Platelet endothelial cell adhesion molecule (PECAM1), Homo sapiens (entries 1 to 181 of 362)

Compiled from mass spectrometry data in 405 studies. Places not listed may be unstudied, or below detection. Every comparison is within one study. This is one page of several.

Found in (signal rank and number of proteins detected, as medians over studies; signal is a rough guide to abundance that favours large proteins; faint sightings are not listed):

- internal thoracic artery endothelial cells [#44 of 3000 (1 study)]
- lung microvascular endothelial cells [#72 of 4600 (1 study)]
- placenta barrier model [#120 of 7000 (1 study)]
- endothelial cells [#82 of 2700 (2 studies, 72 to 92)]
- endothelial colony forming cells [#170 of 8300 (1 study)]
- cardiac endothelial cells [#190 of 8400 (1 study)]
- blood outgrowth endothelial cells [#190 of 8300 (1 study)]
- brain microvascular endothelial cells [#180 of 6500 (2 studies, 140 to 220)]
- aortic endothelial cells [#190 of 6100 (2 studies, 69 to 310)]
- liver sinusoidal endothelial cells [#200 of 6800 (1 study)]
- dermal microvascular endothelial cells [#230 of 6500 (1 study)]
- dermal lymphatic endothelial cells [#190 of 4600 (1 study)]
- platelets [#160 of 3100 (7 studies, 110 to 310)]
- lung endothelial cells [#280 of 8500 (1 study)]
- cerebral thrombus [#74 of 530 (1 study)]
- liver endothelial cells [#300 of 8400 (1 study)]
- HUVEC [#260 of 6000 (7 studies, 170 to 1100)]
- ECRF24 cells [#210 of 3300 (1 study)]
- iPSC-derived endothelial cells [#300 of 6700 (1 study)]
- umbilical vein endothelial cells [#270 of 5400 (5 studies, 130 to 510)]
- kidney endothelial cells [#340 of 8500 (1 study)]
- blood platelets [#190 of 2600 (4 studies, 110 to 350)]
- coronary artery endothelial cells [#250 of 3900 (4 studies, 33 to 1300)]
- brain endothelial cells [#380 of 8500 (1 study)]
- placental villi (Homo sapiens with Zika virus) [#230 of 3200 (1 study)]
- placental villi [#240 of 3200 (1 study)]
- 3D bone model [#300 of 3300 (1 study)]
- THP-1 cells (Homo sapiens with Mycobacterium marinum) [#300 of 3100 (1 study)]
- EA.hy926 cells [#710 of 7900 (2 studies, 440 to 990)]
- intermediate monocytes [#520 of 4100 (1 study)]
- peripheral blood mononuclear cells [#630 of 5900 (5 studies, 230 to 1400)]
- thoracic aorta [#770 of 6800 (1 study)]
- glomeruli [#380 of 1600 (3 studies, 350 to 910)]
- pleura [#720 of 5500 (1 study)]
- THP-1 cells (Homo sapiens with Semliki Forest virus) [#690 of 4900 (1 study)]
- temporal artery [#640 of 4200 (1 study)]
- urine [#380 of 1500 (9 studies, middle half 280 to 520)]
- Mono-Mac-6 cells [#820 of 6000 (1 study)]
- glomerulus [#450 of 1800 (4 studies, 340 to 820)]
- occipital artery [#690 of 4200 (1 study)]
- THP-1 cells [#730 of 4600 (18 studies, middle half 580 to 1200)]
- alveoli [#400 of 1400 (1 study)]
- SET-2 cells [#890 of 5900 (1 study)]
- mural thrombus [#480 of 1700 (1 study)]
- circulating osteoprogenitor cells [#620 of 2900 (1 study)]
- thrombus [#490 of 1800 (2 studies, 100 to 890)]
- iPSC-derived cardioids [#800 of 4600 (1 study)]
- THP-1 macrophages (Homo sapiens with Vaccinia virus) [#1000 of 7200 (1 study)]
- THP-1 macrophages [#820 of 4800 (9 studies, middle half 770 to 1400)]
- peripheral blood leukemia cells [#910 of 5600 (3 studies, 720 to 1000)]
- blood [#730 of 3400 (1 study)]
- lung [#810 of 4000 (8 studies, middle half 390 to 1400)]
- UT-7 cells [#970 of 5900 (1 study)]
- peripheral blood AML blasts [#960 of 5500 (1 study)]
- lung alveoli [#530 of 1700 (1 study)]
- leukocytes [#380 of 880 (1 study)]
- bone marrow plasma cells [#920 of 4900 (2 studies, 660 to 1200)]
- mammary xenograft tumor (Homo sapiens with Mus musculus) [#1200 of 8300 (1 study)]
- CD34+ bone marrow cells [#850 of 4100 (1 study)]
- ML-2 cells [#1000 of 5800 (1 study)]
- microglia [#1100 of 7200 (1 study)]
- iPSC-derived microglia [#1100 of 6700 (2 studies, 860 to 1300)]
- nasal mucosa [#850 of 4000 (1 study)]
- AML blasts [#1000 of 5800 (2 studies, 750 to 1300)]
- muscle-tendon tissue [#750 of 3000 (1 study)]
- olfactory mucosa [#800 of 3300 (1 study)]
- blood serum [#320 of 520 (1 study)]
- fibroblastic foci [#730 of 2700 (1 study)]
- breast [#1100 of 5900 (3 studies, 880 to 2600)]
- blood neutrophils [#840 of 3500 (10 studies, middle half 680 to 1200)]
- subcutaneous adipose tissue [#800 of 3100 (4 studies, 790 to 940)]
- macrophages [#940 of 3900 (1 study)]
- HEL cells [#1100 of 5500 (1 study)]
- SKM-1 cells [#1200 of 6000 (1 study)]
- T-ALL cells [#1300 of 7500 (1 study)]
- dermis [#780 of 2500 (2 studies, 290 to 1300)]
- OCI-AML2 cells [#1200 of 5200 (2 studies, 1100 to 1200)]
- lentoid bodies [#1500 of 8700 (1 study)]
- MEG-01 cells [#1400 of 7300 (2 studies, 1200 to 1600)]
- paraganglioma [#960 of 3500 (1 study)]
- neutrophils [#880 of 2900 (5 studies, 320 to 1200)]
- synovial membrane [#1400 of 7000 (1 study)]
- monocytes [#940 of 2900 (4 studies, 580 to 1500)]
- visceral adipose tissue [#850 of 2400 (2 studies, 780 to 930)]
- bronchoalveolar lavage fluid [#1000 of 3200 (2 studies, 930 to 1100)]
- CD34+ hematopoietic stem/progenitor cells [#1500 of 7000 (1 study)]
- MM6 cells [#1400 of 5900 (1 study)]
- monocyte-derived macrophages [#1100 of 3900 (10 studies, middle half 830 to 1200)]
- AML cells [#1400 of 6000 (3 studies, 1100 to 3500)]
- bile duct [#1300 of 4600 (1 study)]
- skull [#1200 of 4200 (2 studies, 1200 to 1300)]
- U937 cells [#1300 of 4600 (4 studies, 430 to 1600)]
- spleen [#1100 of 3200 (1 study)]
- kidney tubules [#1400 of 5000 (1 study)]
- HEL92.1.7 cells [#1500 of 5800 (1 study)]
- placenta [#880 of 2000 (2 studies, 630 to 1100)]
- kidney [#1300 of 4200 (4 studies, 970 to 1700)]
- KARPAS-45 cells [#1200 of 3400 (1 study)]
- monocytes (Homo sapiens with Zika virus) [#1100 of 2800 (1 study)]
- mature scar [#790 of 1400 (1 study)]
- vertebra [#1600 of 5700 (1 study)]
- OCI-AML5 cells [#1600 of 5900 (1 study)]
- lung tumor [#1500 of 4700 (5 studies, 590 to 2400)]
- hCMEC/D3 cells [#1600 of 5500 (2 studies, 1500 to 1700)]
- bone marrow [#1300 of 3800 (2 studies, 1200 to 1500)]
- acute myeloid leukemia cells [#1400 of 4300 (1 study)]
- pancreatic tumor [#2000 of 8200 (2 studies, 1600 to 2400)]
- kidney cortex [#1500 of 4600 (2 studies)]
- right atrium [#1600 of 5200 (2 studies, 1400 to 1800)]
- thyroid gland [#1400 of 4100 (2 studies, 1300 to 1500)]
- mobilized peripheral blood CD34+ cells [#2100 of 8300 (1 study)]
- head and neck squamous cell carcinoma tumor [#2200 of 9200 (1 study)]
- skull bone marrow [#1500 of 4300 (1 study)]
- carotid atherosclerotic plaque [#1500 of 4400 (1 study)]
- femoral artery [#1400 of 3600 (1 study)]
- meninges [#1200 of 2800 (2 studies, 1200 to 1300)]
- mature monocyte-derived dendritic cells [#1500 of 3800 (1 study)]
- kidney tubulointerstitium [#2000 of 6800 (1 study)]
- monocyte-derived dendritic cells [#1100 of 2100 (1 study)]
- mature monocyte-derived dendritic cells (Homo sapiens with human herpesvirus 2) [#1500 of 3800 (1 study)]
- urinary bladder [#1700 of 4600 (1 study)]
- left atrium [#1800 of 5300 (1 study)]
- mature monocyte-derived dendritic cells (Homo sapiens with human herpesvirus 1) [#1500 of 3800 (1 study)]
- monocyte-derived mature dendritic cells (Homo sapiens with Human alphaherpesvirus 2) [#1600 of 3900 (1 study)]
- monocyte-derived mature dendritic cells [#1600 of 3900 (1 study)]
- CD8+ T cells [#1300 of 2500 (2 studies, 1100 to 1400)]
- Huh7 cells (Homo sapiens with MERS coronavirus) [#2100 of 6900 (1 study)]
- heart left ventricle [#1900 of 5500 (3 studies, 1200 to 3000)]
- MOLM-13 cells [#2200 of 7600 (2 studies, 990 to 3500)]
- MV4-11 cells [#2000 of 6300 (6 studies, 230 to 3400)]
- tumor-associated macrophages [#1800 of 4700 (2 studies, 1100 to 2400)]
- colon mucosa [#1800 of 4600 (2 studies, 1700 to 1800)]
- high-grade glioma [#1800 of 4600 (1 study)]
- monocyte-derived mature dendritic cells (Homo sapiens with Human alphaherpesvirus 1) [#1600 of 3900 (1 study)]
- SIG-M5 cells [#2000 of 5800 (1 study)]
- left ventricle [#1900 of 5000 (5 studies, 1700 to 2200)]
- leukemic stem/progenitor cells [#2400 of 7800 (1 study)]
- skin [#1700 of 4200 (6 studies, 1500 to 1900)]
- heart [#1800 of 4300 (2 studies, 1400 to 2200)]
- melanoma [#2200 of 6100 (2 studies, 1800 to 2600)]
- appendix [#1300 of 2000 (1 study)]
- interventricular septum [#2100 of 5400 (1 study)]
- KG-1 cells [#2200 of 6000 (1 study)]
- iPSC-derived macrophages [#1900 of 4500 (4 studies, 910 to 2000)]
- esophagus [#2200 of 5800 (3 studies, 2100 to 3800)]
- metastatic tumor [#1300 of 2100 (1 study)]
- CD8+ CAR-T cells [#2300 of 6400 (1 study)]
- low-density neutrophils [#1600 of 3200 (1 study)]
- pelvis [#2200 of 5400 (1 study)]
- chronic lymphocytic leukemia cells [#1800 of 3800 (3 studies, 1300 to 2300)]
- PL-21 cells [#2200 of 5700 (1 study)]
- peripheral blood leukocytes [#1900 of 4100 (1 study)]
- tonsil [#1800 of 3600 (2 studies, 1400 to 2200)]
- meningioma [#1400 of 2100 (1 study)]
- Huh7 cells (Homo sapiens with SARS coronavirus) [#2400 of 6500 (1 study)]
- T cells [#2100 of 4800 (4 studies, 1600 to 2300)]
- right ventricle myocardium [#1600 of 2600 (1 study)]
- colorectal tumor [#2700 of 8000 (2 studies, 2600 to 2800)]
- left ventricle myocardium [#1600 of 2700 (1 study)]
- pancreas [#2300 of 5500 (2 studies, 1800 to 2800)]
- mitral valve [#1700 of 3000 (1 study)]
- ME-1 cells [#2300 of 5800 (1 study)]
- myocardium [#1600 of 2800 (1 study)]
- colon submucosa/wall [#1700 of 3000 (1 study)]
- exocrine pancreas parenchyma [#2400 of 5900 (1 study)]
- pancreatic stroma [#2300 of 5300 (1 study)]
- adrenal gland [#2500 of 6300 (3 studies, 2300 to 4000)]
- aortic valve [#1900 of 3800 (1 study)]
- colon [#2100 of 4400 (5 studies, 460 to 2900)]
- sonicate fluid [#1700 of 2700 (1 study)]
- pelvis bone marrow [#2300 of 5500 (1 study)]
- epithelium overlying fibroblastic foci [#1600 of 2500 (1 study)]
- EOL-1 cells [#2500 of 5900 (1 study)]
- soleus muscle [#2300 of 4700 (2 studies, 2000 to 2600)]
- infrarenal aorta [#1600 of 2300 (1 study)]
- pancreatic islets [#2500 of 5200 (2 studies, 2200 to 2700)]
- breast tumor [#2600 of 5800 (2 studies, 2400 to 2800)]
- right atrial appendage [#2100 of 3900 (1 study)]
- vertebra bone marrow [#2600 of 5400 (1 study)]
- HL-60 cells [#2100 of 3800 (1 study)]
- MOLT-4 cells [#2600 of 5600 (2 studies)]